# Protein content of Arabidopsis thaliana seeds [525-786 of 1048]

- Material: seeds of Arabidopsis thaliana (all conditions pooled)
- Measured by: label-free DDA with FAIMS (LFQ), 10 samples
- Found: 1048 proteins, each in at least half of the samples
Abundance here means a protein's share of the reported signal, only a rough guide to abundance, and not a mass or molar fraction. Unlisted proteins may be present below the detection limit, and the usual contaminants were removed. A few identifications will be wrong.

525. PPI1 – Proton pump-interactor 1; 68 ppm
526. GDI1 – Guanosine nucleotide diphosphate dissociation inhibitor 1; 67 ppm
527. CBSCBS2 – SNF1-related protein kinase regulatory subunit gamma-1-like; 67 ppm
528. At5g44360 – Berberine bridge enzyme-like 23; 67 ppm
529. At5g25754 – Eukaryotic translation initiation factor 3 subunit L; 67 ppm
530. ALAAT1 – Alanine aminotransferase 1, mitochondrial; 67 ppm
531. AGP31 – Non-classical arabinogalactan protein 31; 67 ppm, found in 8 of 10
532. UAH – Ureidoglycolate hydrolase; 67 ppm, found in 9 of 10
533. PLDALPHA1 – Phospholipase D alpha 1; 67 ppm
534. At1g54780 – UPF0603 protein At1g54780, chloroplastic; 67 ppm
535. AT1G17100.1 – accessory heme-binding protein *(HBP1/4); 66 ppm, found in 9 of 10
536. PCNA2/PCNA – Proliferating cell nuclear antigen 2; 66 ppm, found in 9 of 10
537. RPT4B/RPT4A – 26S proteasome regulatory subunit S10B homolog B; 66 ppm, found in 8 of 10
538. RER4 – Protein RETICULATA-RELATED 4, chloroplastic; 65 ppm
539. ALDH6B2 – Methylmalonate-semialdehyde dehydrogenase [acylating], mitochondrial; 65 ppm, found in 9 of 10
540. At5g34940 – Heparanase-like protein 3; 65 ppm, found in 8 of 10
541. RPS20A – Small ribosomal subunit protein uS10z/uS10x; 65 ppm, found in 8 of 10
542. At5g19860 – Uncharacterized protein; 65 ppm, found in 9 of 10
543. PGD3 – 6-phosphogluconate dehydrogenase, decarboxylating 3, chloroplastic; 64 ppm
544. HSP70-14 – Heat shock 70 kDa protein 14; 64 ppm
545. LACS4 – Long chain acyl-CoA synthetase 4; 63 ppm
546. At2g18340 – Late embryogenesis abundant domain-containing protein / LEA domain-containing protein; 63 ppm
547. VEP1 – 3-oxo-Delta(4,5)-steroid 5-beta-reductase; 63 ppm, found in 8 of 10
548. IPP2 – Isopentenyl-diphosphate Delta-isomerase II, chloroplastic; 63 ppm
549. PGI1 – Glucose-6-phosphate isomerase 1, chloroplastic; 62 ppm
550. At1g48990 – F27J15.22; 62 ppm
551. DIM – Delta(24)-sterol reductase; 62 ppm
552. GRF4 – 14-3-3-like protein GF14 phi; 62 ppm
553. TSN2 – Ribonuclease TUDOR 2; 61 ppm
554. SBP1 – Selenium-binding protein 1; 60 ppm
555. IIL1 – 3-isopropylmalate dehydratase large subunit, chloroplastic; 60 ppm
556. PAF1/PAF2 – Proteasome subunit alpha type-1-A; 60 ppm, found in 9 of 10
557. CPN60A1 – Chaperonin 60 subunit alpha 1, chloroplastic; 60 ppm
558. GAMMACA2 – Gamma carbonic anhydrase 2, mitochondrial; 60 ppm
559. VSR3/VSR4 – Vacuolar-sorting receptor 3; 60 ppm, found in 8 of 10
560. At3g12800 – Peroxisomal 2,4-dienoyl-CoA reductase [(3E)-enoyl-CoA-producing]; 60 ppm, found in 6 of 10
561. AVP1 – Pyrophosphate-energized vacuolar membrane proton pump 1; 59 ppm
562. CCT2 – T-complex protein 1 subunit beta; 59 ppm
563. At1g08110 – Lactoylglutathione lyase; 59 ppm
564. ERD7 – Protein EARLY-RESPONSIVE TO DEHYDRATION 7, chloroplastic; 59 ppm
565. HAT – Zinc finger BED domain-containing protein DAYSLEEPER; 58 ppm, found in 7 of 10
566. At1g33490 – E3 ubiquitin-protein ligase; 58 ppm, found in 8 of 10
567. S-ACP-DES1 – Stearoyl-[acyl-carrier-protein] 9-desaturase 1, chloroplastic; 58 ppm
568. RPT5A/RPT5B – 26S proteasome regulatory subunit 6A homolog A; 58 ppm, found in 9 of 10
569. At2g34460 – Uncharacterized protein At2g34460, chloroplastic; 57 ppm
570. ALATS – Alanine--tRNA ligase; 57 ppm
571. At2g14880 – DM2 domain-containing protein; 56 ppm
572. AGAL1 – Alpha-galactosidase 1; 56 ppm
573. CCT5 – T-complex protein 1 subunit epsilon; 56 ppm
574. CYOP – Probable cytosolic oligopeptidase A; 56 ppm
575. RPL22B – Large ribosomal subunit protein eL22z; 55 ppm, found in 9 of 10
576. GSTZ1 – Glutathione S-transferase Z1; 55 ppm
577. At3g61260 – Uncharacterized protein At3g61260; 55 ppm
578. EMB2360 – Glutathione reductase, chloroplastic; 55 ppm, found in 9 of 10
579. AT5G63620.1 – hexenal response 2; 55 ppm
580. IPMS1 – 2-isopropylmalate synthase 1, chloroplastic; 55 ppm
581. atp4arabiC – subunit b of ATP synthase membrane MF0 subcomplex; 54 ppm, found in 8 of 10
582. At5g65750 – 2-oxoglutarate dehydrogenase, E1 component; 54 ppm
583. ALDH12A1 – Delta-1-pyrroline-5-carboxylate dehydrogenase 12A1, mitochondrial; 54 ppm, found in 9 of 10
584. KCR1 – Very-long-chain 3-oxoacyl-CoA reductase 1; 54 ppm, found in 9 of 10
585. SDH6 – Succinate dehydrogenase subunit 6, mitochondrial; 54 ppm
586. PMDH1 – Malate dehydrogenase 1, peroxisomal; 54 ppm, found in 9 of 10
587. PAP1 – Probable plastid-lipid-associated protein 1, chloroplastic; 54 ppm, found in 9 of 10
588. ASD2 – Alpha-L-arabinofuranosidase 2; 54 ppm
589. At1g21670 – not classified; 54 ppm
590. At2g47710 – Adenine nucleotide alpha hydrolases-like superfamily protein; 53 ppm, found in 9 of 10
591. SUS2 – Sucrose synthase 2; 53 ppm
592. DDI1 – Protein DNA-DAMAGE INDUCIBLE 1; 53 ppm
593. TIF3H1 – Eukaryotic translation initiation factor 3 subunit H; 53 ppm
594. GDPDL4 – Glycerophosphodiester phosphodiesterase GDPDL4; 53 ppm
595. SSL12 – Protein STRICTOSIDINE SYNTHASE-LIKE 12; 53 ppm, found in 6 of 10
596. MVD1 – Diphosphomevalonate decarboxylase MVD1, peroxisomal; 52 ppm, found in 8 of 10
597. PAP4 – Probable plastid-lipid-associated protein 4, chloroplastic; 52 ppm, found in 9 of 10
598. At4g27130/At1g54290 – Protein translation factor SUI1 homolog 1; 52 ppm, found in 9 of 10
599. RPS14B/RPS14C/RPS14A – Small ribosomal subunit protein uS11y; 52 ppm, found in 9 of 10
600. At5g44720 – (thale cress) hypothetical protein; 52 ppm, found in 7 of 10
601. XPO1 – Protein EXPORTIN 1A; 52 ppm
602. PYRB – Aspartate carbamoyltransferase, chloroplastic; 52 ppm, found in 9 of 10
603. At3g52300 – ATP synthase subunit d, mitochondrial; 52 ppm, found in 8 of 10
604. At3g22845 – Transmembrane emp24 domain-containing protein p24beta3; 51 ppm, found in 9 of 10
605. NAGLU – Alpha-N-acetylglucosaminidase; 51 ppm, found in 9 of 10
606. UCR1-1/UCR1-2 – Cytochrome b-c1 complex subunit Rieske-1, mitochondrial; 51 ppm
607. At5g19440 – NAD-dependent epimerase/dehydratase domain-containing protein; 51 ppm, found in 8 of 10
608. PATL3 – Patellin-3; 51 ppm
609. At1g05350 – Ubiquitin-like modifier-activating enzyme 5; 51 ppm
610. PYRE-F – Uridine 5'-monophosphate synthase; 50 ppm
611. PIN1 – Peptidyl-prolyl cis-trans isomerase Pin1; 50 ppm, found in 9 of 10
612. AKR4C8 – Aldo-keto reductase family 4 member C8; 50 ppm
613. OL3 – Oleosin 14.9 kDa; 50 ppm
614. ATTI7 – Defensin-like protein 192; 50 ppm
615. At4g02580 – NADH dehydrogenase [ubiquinone] flavoprotein 2, mitochondrial; 50 ppm
616. TUBA6 – Tubulin alpha-6 chain; 50 ppm, found in 8 of 10
617. AT1G48030.5_neo1dihydrolipoamidedehydrog; 49 ppm
618. RBP45B – Polyadenylate-binding protein RBP45B; 49 ppm
619. At2g40660 – Nucleic acid-binding, OB-fold-like protein; 49 ppm
620. RDL4 – Probable cysteine protease RDL4; 49 ppm
621. APS1 – Glucose-1-phosphate adenylyltransferase small subunit, chloroplastic; 49 ppm, found in 7 of 10
622. At3g55800 – Sedoheptulose-1,7-bisphosphatase, chloroplastic; 49 ppm
623. DTC – Mitochondrial dicarboxylate/tricarboxylate transporter DTC; 48 ppm
624. GSTF3 – Glutathione S-transferase F3; 48 ppm
625. psbD – Photosystem II D2 protein; 48 ppm
626. At1g69460 – Transmembrane emp24 domain-containing protein p24delta10; 48 ppm, found in 9 of 10
627. CAR7 – Protein C2-DOMAIN ABA-RELATED 7; 48 ppm, found in 8 of 10
628. AT5G04885 – AT5G04885.3_neo1 EC_3.2 glycosylase; 47 ppm
629. At4g11040 – Probable protein phosphatase 2C 54; 47 ppm, found in 8 of 10
630. OBAP2B – Oil body-associated protein 2B; 47 ppm
631. CCT1 – T-complex protein 1 subunit alpha; 47 ppm
632. AT2G20560 – DNAJ protein; 47 ppm, found in 7 of 10
633. GLYR1 – Glyoxylate/succinic semialdehyde reductase 1; 47 ppm
634. GLX2-2 – Hydroxyacylglutathione hydrolase cytoplasmic; 47 ppm
635. UGT72D1 – UDP-glycosyltransferase 72D1; 47 ppm, found in 8 of 10
636. AT1G41830 – SKU5-similar 6, SKU5 SIMILAR 6; 47 ppm
637. At4g13360 – 3-hydroxyisobutyryl-CoA hydrolase-like protein 3, mitochondrial; 47 ppm, found in 9 of 10
638. AT1G12230 – AT1G12230.1_neo1 EC_2.2 transferase transferring aldehyde or ketonic group; 47 ppm, found in 9 of 10
639. PIP – Proline iminopeptidase; 46 ppm, found in 8 of 10
640. SSL10 – Protein STRICTOSIDINE SYNTHASE-LIKE 10; 46 ppm, found in 9 of 10
641. At5g27470 – Serine--tRNA ligase, cytoplasmic; 46 ppm
642. At1g07040 – 2-oxoadipate dioxygenase/decarboxylase, chloroplastic; 46 ppm
643. PRF1 – Profilin-1; 46 ppm, found in 7 of 10
644. IDH1 – Isocitrate dehydrogenase [NAD] regulatory subunit 1, mitochondrial; 46 ppm, found in 9 of 10
645. PGL3 – 6-phosphogluconolactonase 3, chloroplastic; 46 ppm
646. PP2A3/PP2A4 – Serine/threonine-protein phosphatase PP2A-3 catalytic subunit; 45 ppm, found in 8 of 10
647. PLP3 – Patatin-like protein 3; 45 ppm, found in 7 of 10
648. MSBP2 – Membrane steroid-binding protein 2; 45 ppm, found in 8 of 10
649. RGGA – RGG repeats nuclear RNA binding protein A; 45 ppm, found in 9 of 10
650. RABD1 – Ras-related protein RABD1; 45 ppm
651. ADK2 – Adenylate kinase 3; 45 ppm, found in 9 of 10
652. LACS6 – Long chain acyl-CoA synthetase 6, peroxisomal; 45 ppm
653. TIF3K1 – Eukaryotic translation initiation factor 3 subunit K; 45 ppm
654. CSY4 – Citrate synthase 4, mitochondrial; 44 ppm, found in 7 of 10
655. SBTI1.1 – Subtilisin-like protease SBT1.1; 44 ppm
656. At3g58610 – Ketol-acid reductoisomerase, chloroplastic; 44 ppm, found in 7 of 10
657. ECHIA – Probable enoyl-CoA hydratase 1, peroxisomal; 44 ppm, found in 9 of 10
658. SPP2 – Probable sucrose-phosphatase 2; 44 ppm
659. GAL1 – Galactokinase; 44 ppm
660. CYS5 – Cysteine proteinase inhibitor 5; 43 ppm, found in 9 of 10
661. PP2AA2 – Serine/threonine-protein phosphatase 2A 65 kDa regulatory subunit A beta isoform; 43 ppm, found in 9 of 10
662. HSA32 – Protein HEAT-STRESS-ASSOCIATED 32; 43 ppm, found in 9 of 10
663. At3g07680 – Transmembrane emp24 domain-containing protein p24beta2; 43 ppm, found in 7 of 10
664. At4g15390 – HSR201 like protein; 42 ppm
665. KO – Ent-kaurene oxidase, chloroplastic; 42 ppm
666. SDRA – Short-chain dehydrogenase/reductase SDRA; 42 ppm, found in 9 of 10
667. ACX1 – Peroxisomal acyl-coenzyme A oxidase 1; 42 ppm
668. HSP70-9 – Heat shock 70 kDa protein 9, mitochondrial; 42 ppm
669. PDX13/PDX1L4/PDX11 – Pyridoxal 5'-phosphate synthase subunit PDX1.3; 42 ppm
670. FAB2/S-ACP-DES3 – Stearoyl-[acyl-carrier-protein] 9-desaturase 7, chloroplastic; 42 ppm
671. EXLA1 – Expansin-like A1; 42 ppm, found in 9 of 10
672. LFNR2 – Ferredoxin--NADP reductase, leaf isozyme 2, chloroplastic; 42 ppm, found in 9 of 10
673. LYM2 – LysM domain-containing GPI-anchored protein 2; 41 ppm, found in 8 of 10
674. GET3B/GET3C – ATPase GET3B; 41 ppm, found in 7 of 10
675. EMB1467 – NADH dehydrogenase [ubiquinone] iron-sulfur protein 1, mitochondrial; 41 ppm
676. At5g05010 – Coatomer subunit delta; 41 ppm, found in 8 of 10
677. At5g64250 – Uncharacterized protein; 41 ppm, found in 8 of 10
678. IPS2/IPS1 – Inositol-3-phosphate synthase isozyme 2; 40 ppm, found in 9 of 10
679. THRRS – Threonine--tRNA ligase, mitochondrial 1; 40 ppm, found in 9 of 10
680. At3g19920 – BTB/POZ domain protein; 40 ppm
681. At1g54860 – not classified; 40 ppm, found in 6 of 10
682. At1g21680 – not classified; 40 ppm, found in 5 of 10
683. SOX – Sulfite oxidase; 40 ppm, found in 9 of 10
684. HMGS – Hydroxymethylglutaryl-CoA synthase; 40 ppm, found in 6 of 10
685. BCE2 – Lipoamide acyltransferase component of branched-chain alpha-keto acid dehydrogenase complex, mitochondrial; 40 ppm
686. PAB4 – Polyadenylate-binding protein 4; 40 ppm
687. HOP2 – Hsp70-Hsp90 organizing protein 2; 40 ppm, found in 8 of 10
688. CYP19-4 – Peptidyl-prolyl cis-trans isomerase CYP19-4; 39 ppm, found in 8 of 10
689. At5g22810 – GDSL esterase/lipase At5g22810; 39 ppm, found in 9 of 10
690. PSBO2/PSBO1 – Oxygen-evolving enhancer protein 1-2, chloroplastic; 39 ppm
691. RAD52-2 – DNA repair RAD52-like protein 2, chloroplastic; 39 ppm, found in 8 of 10
692. At4g24830 – Argininosuccinate synthase, chloroplastic; 39 ppm
693. AT5G20950 – AT5G20950.2_neo1 EC_3.2 glycosylase; 38 ppm, found in 7 of 10
694. UBP6 – Ubiquitin carboxyl-terminal hydrolase 6; 38 ppm
695. NIFS1 – Cysteine desulfurase, mitochondrial; 38 ppm, found in 9 of 10
696. CYFBP – Fructose-1,6-bisphosphatase, cytosolic; 38 ppm, found in 8 of 10
697. UBL5 – Ubiquitin-like protein 5; 38 ppm
698. CCT3 – T-complex protein 1 subunit gamma; 37 ppm, found in 9 of 10
699. GOLS2 – Galactinol synthase 2; 37 ppm, found in 8 of 10
700. At5g06290 – 2-Cys peroxiredoxin BAS1-like, chloroplastic; 37 ppm
701. CLPP2 – ATP-dependent Clp protease proteolytic subunit 2, mitochondrial; 37 ppm, found in 9 of 10
702. KPNB1 – Importin subunit beta-1; 37 ppm, found in 9 of 10
703. MDAR5 – Monodehydroascorbate reductase, chloroplastic/mitochondrial; 37 ppm
704. ALDH11A3 – NADP-dependent glyceraldehyde-3-phosphate dehydrogenase; 36 ppm, found in 8 of 10
705. At3g62120 – Proline--tRNA ligase, cytoplasmic; 36 ppm, found in 9 of 10
706. BGLU44/BGLU43 – Beta-glucosidase 44; 36 ppm, found in 8 of 10
707. TENA_E – Bifunctional TENA-E protein; 36 ppm, found in 6 of 10
708. PDC2 – Pyruvate decarboxylase 2; 35 ppm
709. At3g13930 – Dihydrolipoyllysine-residue acetyltransferase component 2 of pyruvate dehydrogenase complex, mitochondrial; 35 ppm, found in 9 of 10
710. At4g31490/At4g31480 – Coatomer subunit beta-2; 35 ppm
711. CIB22 – NADH dehydrogenase [ubiquinone] 1 beta subcomplex subunit 9; 35 ppm, found in 9 of 10
712. At1g07750 – AT1G07750 protein; 35 ppm, found in 8 of 10
713. ACCT1 – Acetyl-CoA acetyltransferase 1; 35 ppm
714. DHAD – Dihydroxy-acid dehydratase, chloroplastic; 35 ppm, found in 9 of 10
715. At5g26710 – Glutamate--tRNA ligase, cytoplasmic; 35 ppm, found in 9 of 10
716. At2g20360 – NADH dehydrogenase [ubiquinone] 1 alpha subcomplex subunit 9, mitochondrial; 34 ppm
717. TIF3F1 – Eukaryotic translation initiation factor 3 subunit F; 34 ppm, found in 9 of 10
718. RPS3C/RPS3B/RPS3A – Small ribosomal subunit protein uS3x; 34 ppm
719. MBD11 – Methyl-CpG-binding domain-containing protein 11; 34 ppm, found in 8 of 10
720. AT1G64110 – DUO1-activated ATPase 1; 34 ppm
721. RPS18A – Small ribosomal subunit protein uS13z/uS13y/uS13x; 34 ppm, found in 7 of 10
722. PSAE2 – Photosystem I reaction center subunit IV B, chloroplastic; 34 ppm, found in 9 of 10
723. HGO – Homogentisate 1,2-dioxygenase; 34 ppm, found in 7 of 10
724. RPS5B/RPS5A – Small ribosomal subunit protein uS7y; 34 ppm
725. UGT89C1 – Flavonol 7-O-rhamnosyltransferase; 34 ppm, found in 8 of 10
726. At5g11770 – NADH dehydrogenase [ubiquinone] iron-sulfur protein 7, mitochondrial; 34 ppm, found in 9 of 10
727. PME32/PME44 – Probable pectinesterase/pectinesterase inhibitor 32; 34 ppm, found in 9 of 10
728. CCT7 – T-complex protein 1 subunit eta; 34 ppm
729. ERF1-1 – Eukaryotic peptide chain release factor subunit 1-1; 33 ppm
730. THF1 – Protein THYLAKOID FORMATION 1, chloroplastic; 33 ppm, found in 7 of 10
731. PBC1/PBC2 – Proteasome subunit beta type-3-A; 33 ppm, found in 8 of 10
732. TS1 – Threonine synthase 1, chloroplastic; 33 ppm, found in 9 of 10
733. VTI11 – Vesicle transport v-SNARE 11; 33 ppm, found in 9 of 10
734. At5g08300/At5g23250 – Succinate--CoA ligase [ADP-forming] subunit alpha-1, mitochondrial; 33 ppm, found in 7 of 10
735. NUCL1 – Nucleolin 1; 33 ppm, found in 9 of 10
736. MDH2 – Malate dehydrogenase 2, cytoplasmic; 32 ppm, found in 9 of 10
737. PAP2 – Probable plastid-lipid-associated protein 2, chloroplastic; 32 ppm, found in 8 of 10
738. RGP5 – Probable UDP-arabinopyranose mutase 5; 32 ppm, found in 8 of 10
739. CYSC1 – Bifunctional L-3-cyanoalanine synthase/cysteine synthase C1, mitochondrial; 32 ppm, found in 7 of 10
740. HSP70-7 – Heat shock 70 kDa protein 7, chloroplastic; 32 ppm, found in 9 of 10
741. GRF9 – 14-3-3-like protein GF14 mu; 32 ppm, found in 8 of 10
742. At2g35605 – component *(SWIB) of SWI-B chromatin-remodeling complexes; 32 ppm, found in 9 of 10
743. SEC13A – Protein transport protein SEC13 homolog A; 31 ppm, found in 9 of 10
744. LCAT3 – Phospholipase A(1) LCAT3; 31 ppm, found in 9 of 10
745. E1 ALPHA – Pyruvate dehydrogenase E1 component subunit alpha-1, mitochondrial; 31 ppm, found in 8 of 10
746. PGD1 – 6-phosphogluconate dehydrogenase, decarboxylating 1, chloroplastic; 31 ppm, found in 6 of 10
747. At5g66530 – glucose-6-phosphate 1-epimerase; 31 ppm, found in 9 of 10
748. At4g09670 – Uncharacterized oxidoreductase At4g09670; 31 ppm
749. At3g11710 – Lysine--tRNA ligase, cytoplasmic; 31 ppm, found in 9 of 10
750. UEV1D – Ubiquitin-conjugating enzyme E2 variant 1D; 31 ppm, found in 8 of 10
751. petA – Cytochrome f; 31 ppm, found in 8 of 10
752. MSRA3 – Peptide methionine sulfoxide reductase A3; 31 ppm
753. ADG2 – Glucose-1-phosphate adenylyltransferase large subunit 1, chloroplastic; 30 ppm
754. ENODL14 – Early nodulin-like protein 14; 30 ppm, found in 7 of 10
755. At2g33845 – Expressed protein; 30 ppm
756. CYN – Cyanate hydratase; 30 ppm, found in 7 of 10
757. At1g79010/At1g16700 – NADH dehydrogenase [ubiquinone] iron-sulfur protein 8-A, mitochondrial; 30 ppm, found in 9 of 10
758. METK3 – S-adenosylmethionine synthase 3; 30 ppm, found in 9 of 10
759. ATPC1 – ATP synthase gamma chain 1, chloroplastic; 30 ppm, found in 8 of 10
760. SEC13B – Protein transport protein SEC13 homolog B; 30 ppm
761. At2g31390/At1g06020/At3g59480/… – Probable fructokinase-1; 30 ppm, found in 8 of 10
762. CSP1 – Cold shock protein 1; 30 ppm, found in 8 of 10
763. HSP22.0 – 22.0 kDa heat shock protein; 30 ppm, found in 9 of 10
764. EIF2B – Eukaryotic translation initiation factor 2 subunit beta; 30 ppm
765. RGGB – RGG repeats nuclear RNA binding protein B; 29 ppm, found in 7 of 10
766. EMB1027/At1g66530 – Arginine--tRNA ligase, chloroplastic/mitochondrial; 29 ppm
767. BXL6 – Probable beta-D-xylosidase 6; 29 ppm
768. At1g14170 – F7A19.25 protein; 29 ppm
769. PKP1 – Plastidial pyruvate kinase 1, chloroplastic; 28 ppm, found in 9 of 10
770. GAMMACAL2/GAMMACAL1 – Gamma carbonic anhydrase-like 2, mitochondrial; 28 ppm, found in 7 of 10
771. CLPR1 – ATP-dependent Clp protease proteolytic subunit-related protein 1, chloroplastic; 28 ppm, found in 9 of 10
772. AT4G38220 – AT4G38220.1_neo1 EC_3.5 hydrolase acting on carbon-nitrogen bond, other than peptide bond; 28 ppm, found in 9 of 10
773. At1g18070 – T10F20.8 protein; 28 ppm
774. At3g03240 – Alpha/beta-Hydrolases superfamily protein; 28 ppm, found in 9 of 10
775. ARD2/ARD3 – Acireductone dioxygenase 2; 28 ppm, found in 6 of 10
776. AT2G30200.1 – malonyl-CoA:ACP transacylase *(MCAT); 28 ppm
777. At1g16350 – Inosine-5'-monophosphate dehydrogenase 2; 28 ppm, found in 7 of 10
778. nad7arabC – component *(NQO4/ND7) of NADH dehydrogenase electron output (module Q); 27 ppm, found in 6 of 10
779. PGMP – Phosphoglucomutase, chloroplastic; 27 ppm
780. EMB3003 – Dihydrolipoyllysine-residue acetyltransferase component 5 of pyruvate dehydrogenase complex, chloroplastic; 27 ppm
781. TAT – Tyrosine aminotransferase; 27 ppm, found in 7 of 10
782. SAM1 – S-adenosylmethionine synthase 1; 27 ppm, found in 5 of 10
783. CYP71B10 – Cytochrome P450 71B10; 27 ppm
784. FTSH5/FTSH1 – ATP-dependent zinc metalloprotease FTSH 5, chloroplastic; 27 ppm, found in 6 of 10
785. At5g66090 – Cell wall integrity/stress response component; 27 ppm, found in 9 of 10
786. AT3G22950.2 – modified transport to the vacuole 8, ADP-ribosylation factor like 5, ADP-ribosylation factor C1; 27 ppm, found in 9 of 10